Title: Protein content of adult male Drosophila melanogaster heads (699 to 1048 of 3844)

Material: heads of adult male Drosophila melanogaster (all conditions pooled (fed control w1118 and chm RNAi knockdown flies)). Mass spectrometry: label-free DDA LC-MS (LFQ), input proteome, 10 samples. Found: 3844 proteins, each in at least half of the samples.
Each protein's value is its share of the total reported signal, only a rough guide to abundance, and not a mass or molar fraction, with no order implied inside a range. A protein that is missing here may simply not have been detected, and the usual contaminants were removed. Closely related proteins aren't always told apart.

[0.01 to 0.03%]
* 152078_at, glutaryl-CoA dehydrogenase (ETF)
* Act42A, Actin-42A
* AdSL, Adenylosuccinate lyase
* Adss, Adenylosuccinate synthetase
* Afg3l2, AFG3 like matrix AAA peptidase subunit 2, isoform A
* Ahcy, Adenosylhomocysteinase
* Ak1, Adenylate kinase 1
* Ak3, GTP:AMP phosphotransferase, mitochondrial
* Aldh-III, Aldehyde dehydrogenase
* Alg7, UDP-N-acetylglucosamine--dolichyl-phosphate N-acetylglucosaminephosphotransferase
* alph, Alphabet, isoform A
* Ance, Angiotensin-converting enzyme
* anon-35F/36A, NIF3-like protein 1
* anon-WO0118547.327, Uncharacterized protein, isoform A
* anon-WO0140519.201, LD40944p
* AOX1, Aldehyde oxidase 1
* AP-1gamma, AP-1 complex subunit gamma
* AP-2sigma, AP complex subunit sigma
* Aralar, Electrogenic aspartate/glutamate antiporter Aralar, mitochondrial
* Arf1, ADP-ribosylation factor 1
* Argl, Argininosuccinate lyase, isoform B
* Arl6IP1, ADP-ribosylation factor-like protein 6-interacting protein 1
* Arlr, Endoribonuclease Arlr
* Arp1, Actin-related protein 1
* Arp3, Actin-related protein 3
* AsnRS, Asparaginyl-tRNA synthetase, isoform A
* aspr, Asperous, isoform A
* atilla, Atilla, isoform B
* B52, Serine-arginine protein 55
* baf, Barrier-to-autointegration factor
* BcDNA:RH17411, GEO09647p1
* BcDNA:RH37844, RH37844p
* bel, ATP-dependent RNA helicase bel
* ben, Ubiquitin-conjugating enzyme E2 N
* BEST:GH25016, RE42475p
* beta-Man, Beta-Mannosidase, isoform A
* bic, Transcription factor BTF3
* bsf, Bicoid stability factor
* bsk, Stress-activated protein kinase JNK
* bur, Burgundy, isoform B
* c11.1, C11.1, isoform A
* Ca-alpha1T, Ca[2+]-channel protein alpha[[1]] subunit T, isoform D
* Caf1-55, Chromatin assembly factor 1 p55 subunit
* CAH7, Carbonic anhydrase 7, isoform A
* CAHbeta, Carbonic anhydrase
* Cand1, Cullin-associated NEDD8-dissociated protein 1
* CCT1, T-complex protein 1 subunit alpha
* CCT2, Chaperonin containing TCP1 subunit 2
* CCT3, T-complex protein 1 subunit gamma
* CCT5, Chaperonin containing TCP1 subunit 5, isoform A
* CCT6, Chaperonin containing TCP1 subunit 6
* CCT8, Chaperonin containing TCP1 subunit 8
* CD98hc, CD98 heavy chain, isoform A
* CG1090, Probable sodium/potassium/calcium exchanger CG1090
* CG117799, Mitochondrial import inner membrane translocase subunit TIM44
* CG15055, Uncharacterized protein, isoform E
* CG1552, Uncharacterized protein CG1552
* CG31063, Uridine diphosphate glucose pyrophosphatase NUDT14
* CG3364, GH17623p
* CG4968, Ubiquitin thioesterase otubain-like
* CG8446-RE, FI15274p1
* CG9231, UPF0389 protein CG9231
* CG9338, UPAR/Ly6 domain-containing protein CG9338
* Chchd3, Coiled-coil-helix-coiled-coil-helix domain containing 3
* cher, Filamin-A
* CK02656, Uncharacterized protein, isoform B
* Clc, Clathrin light chain
* CLIP-190, Restin homolog
* CNBP, CCHC-type zinc finger nucleic acid binding protein
* Cndp2, Carnosine dipeptidase 2, isoform A
* Cnx99A, Calnexin 99A, isoform A
* Coa7, Cytochrome c oxidase assembly factor 7 homolog
* Cont, Contactin
* coro, Coronin
* cPges, Cytosolic Prostaglandin E synthase
* Cpr, NADPH--cytochrome P450 reductase
* Cpr30F, Cuticular protein 30F
* Cpr62Bb, Cuticular protein 62Bb, isoform A
* Cpr64Ab, Cuticular protein 64Ab
* Cpr97Eb, Cuticular protein 97Eb
* Crag, DENN domain-containing protein Crag
* CT16187, 3-hydroxyisobutyryl-CoA hydrolase, mitochondrial
* CT24026, Alpha-galactosidase
* CT9987, GH07301p
* CtsB1, Cathepsin B1, isoform A
* CtsK2, GH01592p
* CtsL1, Cathepsin L1
* Cul2, Cullin 2, isoform A
* cv-d, Crossveinless d
* Cyp28d1, Probable cytochrome P450 28d1
* Cyt-b5, Cytochrome b5
* D1, Chromosomal protein D1
* Dap160, Dynamin associated protein 160, isoform G
* DCTN1-p150, Dynactin subunit 1
* DCTN2-p50, Dynactin subunit 2
* Df31, Anon1A4
* Dhap-at, Dihydroxyacetone phosphate acyltransferase, isoform A
* Dhc64C, Dynein heavy chain, cytoplasmic
* Dhrs4, Dehydrogenase/reductase 4
* Dic1, BcDNA.GH02431
* dj-1beta, Protein dj-1beta
* dlg1, Disks large 1 tumor suppressor protein
* Dmel\CG10184, LD34157p
* Dmel\CG10352, Uncharacterized protein
* Dmel\CG10550, Uncharacterized protein, isoform B
* Dmel\CG11151, GEO07753p1
* Dmel\CG12279, Sulfurtransferase
* Dmel\CG13044, LP19160p
* Dmel\CG13315, GEO09635p1
* Dmel\CG13928, GH11843p
* Dmel\CG1635, LD44914p
* Dmel\CG17816, Nuclear protein MDM1
* Dmel\CG2233, GH20802p
* Dmel\CG3088, GH14734p
* Dmel\CG32225, Lysosome-associated membrane glycoprotein 2-like luminal domain-containing protein
* Dmel\CG3397, GH17980p
* Dmel\CG34132, Mitochondrial import inner membrane translocase subunit
* Dmel\CG3566, Cytochrome b5
* Dmel\CG3663, Isochorismatase domain-containing protein 1
* Dmel\CG4390, S-formylglutathione hydrolase
* Dmel\CG5023, GH21596p
* Dmel\CG5068, Protein phosphatase methylesterase 1
* Dmel\CG5254, EG:BACR19J1.2 protein
* Dmel\CG5618, LP10922p
* Dmel\CG5793, oxaloacetate tautomerase
* Dmel\CG5946, NADH-cytochrome b5 reductase
* Dmel\CG5973, HL01515p
* Dmel\CG6329, GEO05126p1
* Dmel\CG6805, Uncharacterized protein, isoform B
* Dmel\CG6983, Adipose-secreted signaling protein
* Dmel\CG7322, RH57257p
* Dmel\CG7646, Uncharacterized protein, isoform A
* Dmel\CG7781, GEO08076p1
* Dmel\CG7789, 3'(2'),5'-bisphosphate nucleotidase 1
* Dmel\CG8192, FI18007p1
* Dmel\CG9281, ATP-binding cassette sub-family F member 2
* Dmel\CG9394, RH02475p
* Dmel\CG9399, Mitochondrial pyruvate carrier
* Dmel\CG9813, Uncharacterized protein, isoform G
* dor, Vacuolar protein sorting-associated protein 18 homolog
* DppIII, Dipeptidyl peptidase 3
* Drep2, DNAation factor-related protein 2, isoform A
* e, Beta-alanyl-bioamine nonribosomal peptide synthetase ebony
* Edc3, Enhancer of mRNA-decapping protein 3
* eEF1beta, Probable elongation factor 1-beta
* eEF1delta, Probable elongation factor 1-delta
* eIF2gamma, Eukaryotic translation initiation factor 2 subunit 3
* eIF3a, Eukaryotic translation initiation factor 3 subunit A
* eIF3l, Eukaryotic translation initiation factor 3 subunit L
* eIF3m, Eukaryotic translation initiation factor 3 subunit M
* eIF4H1, Eukaryotic translation initiation factor 4H1, isoform C
* EMC1, ER membrane protein complex 1, isoform A
* EndoA, Endophilin-A
* EndoB, Endophilin B, isoform A
* Enoph, Enolase-phosphatase E1
* euc, Eucalyptus, isoform B
* Fas3, Fasciclin-3
* Fatp1, Fatty acid transport protein 1, isoform A
* fau, Protein anoxia up-regulated
* Fbl6, F-box and leucine-rich repeat protein 6, isoform A
* Fife, Fife, isoform D
* Fim, Fimbrin
* Fit1, Unc-112-related protein
* Flo1, Flotillin-1
* Flo2, Flotillin-2
* flr, Actin-interacting protein 1
* flw, Serine/threonine-protein phosphatase beta isoform
* Fundc1, RE45833p
* Galt, Probable galactose-1-phosphate uridylyltransferase
* gammaCOP, Coatomer subunit gamma
* gammaSnap1, Gamma-soluble NSF attachment protein
* Gasp, Gasp, isoform A
* GCS2beta, Glucosidase 2 beta subunit, isoform A
* Gel, Gelsolin
* Ggamma1, Guanine nucleotide-binding protein subunit gamma-1
* GH05741, Carboxylic ester hydrolase
* Glo1, Glyoxalase 1
* Gp210, Nuclear pore membrane glycoprotein 210
* Gp93, Glycoprotein 93
* Gprk1, G protein-coupled receptor kinase 1
* Grx1, Glutaredoxin-2, mitochondrial
* Gss2, Glutathione synthetase
* GstE14, Glutathione S-transferase E14
* GstE3, FI01423p
* GstO2, Glutathione S transferase O2, isoform B
* GstO3, Glutathione S transferase O3
* GstT2, Glutathione S transferase T2
* Hex-A, Phosphotransferase
* Hex-C, Phosphotransferase
* HIP-R/HIP, Hsc70-interacting protein 2
* His3, Histone H3
* Hml, Hemolectin, isoform A
* homer, Homer, isoform E
* Hrb27C, Heterogeneous nuclear ribonucleoprotein 27C
* Hrb98DE, Heterogeneous nuclear ribonucleoprotein A1
* Hsp26, Heat shock protein 26
* IA-2, IA-2 protein tyrosine phosphatase, isoform D
* Idgf3, Chitinase-like protein Idgf3
* ifc, Sphingolipid delta(4)-desaturase DES1
* iPLA2-VIA, Calcium-independent phospholipase A2 VIA, isoform A
* jar, Myosin heavy chain 95F
* Jhbp13, GH20621p
* Jhbp14, BcDNA.GH05536
* Karybeta3, FI07923p
* Khc, Kinesin heavy chain
* L2HGDH, L-2-hydroxyglutarate dehydrogenase, mitochondrial
* LamC, Lamin-C
* LanB2, Laminin subunit gamma-1
* Lmpt, Limpet, isoform J
* Lsp1beta, Larval serum protein 1 beta chain
* Mcr, LD23292p
* me31B, ATP-dependent RNA helicase me31b
* Mgstl, Microsomal glutathione S-transferase-like, isoform A
* Mp20, Muscle-specific protein 20
* MRG15, NuA4 complex subunit EAF3 homolog
* Mrp4, Multidrug resistance protein 4
* mRpS21, Mitochondrial ribosomal protein S21, isoform A
* Msp300, Muscle-specific protein 300 kDa
* mt:CoI, Cytochrome c oxidase subunit 1
* mt:Cyt-b, Cytochrome b
* mtd, Mustard, isoform X
* mts, Serine/threonine-protein phosphatase PP2A
* mub, Mushroom-body expressed, isoform G
* Nap1, LD21576p
* ND-15, GH23780p
* ND-20, Probable NADH dehydrogenase [ubiquinone] iron-sulfur protein 7, mitochondrial
* ND-B14.5A, EG:152A3.7 protein
* ND-B14.5B, NADH dehydrogenase [ubiquinone] 1 subunit C2
* ND-PDSW, CG8844 protein
* ND-SGDH, NADH dehydrogenase (Ubiquinone) SGDH subunit, isoform A
* Ndg, Nidogen
* Neb-cGP, Neb-cGP, isoform A
* Nepl21, Neprilysin-like 21
* Nrx-IV, Neurexin-4
* Nsf2, Vesicle-fusing ATPase 2
* Nt5c, GH13262p
* Nup358, E3 SUMO-protein ligase RanBP2
* obst-A, LD43683p
* Oga, O-GlcNAcase
* ogre, Innexin inx1
* OstDelta, Dolichyl-diphosphooligosaccharide--protein glycosyltransferase subunit 2
* ox, Cytochrome b-c1 complex subunit 9
* p38b, Mitogen-activated protein kinase p38b
* p47, GH01724p
* P5cr-2, Pyrroline-5-carboxylate reductase
* pAbp, Polyadenylate-binding protein
* Pax, LD06038p
* Pde1c, Dual specificity calcium/calmodulin-dependent 3',5'-cyclic nucleotide phosphodiesterase 1
* Pdxk, Pyridoxal kinase
* Pef, GH27120p
* Pep, Zinc finger protein on ecdysone puffs
* Pepck2, Phosphoenolpyruvate carboxykinase 2, isoform A
* Pis, CDP-diacylglycerol--inositol 3-phosphatidyltransferase
* Pka-R1, cAMP-dependent protein kinase type I regulatory subunit
* ppl, Glycine cleavage system H protein, mitochondrial
* Ppn, Papilin
* PRL-1, PRL-1 phosphatase
* Prosalpha1, Proteasome subunit alpha type-6
* Prosalpha4, Proteasome subunit alpha type-7-1
* Prosalpha6, Proteasome subunit alpha type-1
* Prosalpha7, Proteasome subunit alpha type-3
* Prosbeta1, Proteasome subunit beta
* Prosbeta3, Proteasome subunit beta type-3
* Prosbeta7, Proteasome subunit beta type-4
* ps, RNA-binding protein Pasilla
* Psi, P-element somatic inhibitor, isoform C
* Pur-alpha, LD15002p
* QIL1, MICOS complex subunit MIC13 homolog QIL1
* Rab1, FI01544p
* Rab2, Ras-related protein Rab-2
* Rab32, Rab32, isoform B
* Rab5, Ras-related protein Rab5
* Rab6, Ras-related protein Rab6
* Rab7, Ras-related protein Rab7
* Ras85D, Ras-like protein 1
* Rbcn-3B, Rabconnectin-3B, isoform A
* Rfk, Putative riboflavin kinase
* RH61753p, MICOS complex subunit MIC10
* Rm62, ATP-dependent RNA helicase p62
* Rpi, Ribose-5-phosphate isomerase, isoform B
* RpL29, Large ribosomal subunit protein eL29
* RpL34b, Large ribosomal subunit protein eL34
* RpL35A, Large ribosomal subunit protein eL33
* RpL36, Large ribosomal subunit protein eL36
* RpL36A, IP17351p
* RpL8, Large ribosomal subunit protein uL2
* RpL9, Large ribosomal subunit protein uL6
* Rpn5, GH11341p
* Rpn7, 26S proteasome non-ATPase regulatory subunit 6
* Rpn8, 26S proteasome non-ATPase regulatory subunit 7
* RpS13, Small ribosomal subunit protein uS15
* RpS15Aa/RpS15Ab, Small ribosomal subunit protein uS8A
* RpS16, Small ribosomal subunit protein uS9
* RpS21, Small ribosomal subunit protein eS21
* RpS28b, Small ribosomal subunit protein eS28
* RpS3, Small ribosomal subunit protein uS3
* RpS30, 40S ribosomal protein S30
* Rpt6, 26S proteasome regulatory subunit 8
* Sar1, small monomeric GTPase
* Sccpdh1, AT14148p
* ScpX, Sterol carrier protein 2
* ScsbetaG, Succinate--CoA ligase
* sea, Citrate transport protein
* Sec23, Protein transport protein SEC23
* Sec24CD, LP05220p
* Sec61alpha, DSec61alpha
* SF2, LD40489p
* Sfxn2, Sideroflexin-2
* Sh, Potassium voltage-gated channel protein Shaker
* sif, Still life, isoform F
* sls, Titin
* smp-30, Regucalcin
* sn, Protein singed
* Sod3, Extracellular superoxide dismutase [Cu-Zn]
* SP99, trypsin
* SPE, Spaetzle-processing enzyme
* Sply, Sphingosine-1-phosphate lyase
* Sps1, Inactive selenide, water dikinase-like protein
* sqd, RNA-binding protein squid
* ssp7, GEO09608p1
* SsRbeta, Translocon-associated protein subunit beta
* stnA, Protein stoned-A
* stnB, Protein stoned-B
* Su(var)205, Heterochromatin protein 1
* Synj, phosphoinositide 5-phosphatase
* Syx1A, Syntaxin-1A
* tau, Microtubule-associated protein
* Tecr, very-long-chain enoyl-CoA reductase
* ThrRS, Threonyl-tRNA synthetase, isoform B
* Tig, Tiggrin
* TM4SF, Tetraspanin
* tmn, FI18807p1
* Tom20, LD34461p
* Tom40, Mitochondrial import receptor subunit TOM40 homolog 1
* Top2, DNA topoisomerase 2
* TotC, Protein Turandot C
* tral, Trailer hitch, isoform E
* Tsp42Ee, Tetraspanin
* Tsp96F, Tetraspanin
* Tspo, GH02075p
* twf, Twinfilin
* Ubc10, Ubiquitin-conjugating enzyme E2-18 kDa
* Usp5, Ubiquitin carboxyl-terminal hydrolase
* Usp7, Ubiquitin carboxyl-terminal hydrolase 7
* ValRS, Valyl-tRNA synthetase, isoform A
* Vha100-2, V-type proton ATPase subunit a
* Vinc, Vinculin
* WASp, RE12101p
* wuho, tRNA (guanine-N(7)-)-methyltransferase non-catalytic subunit wuho
* yellow-e, RE55542p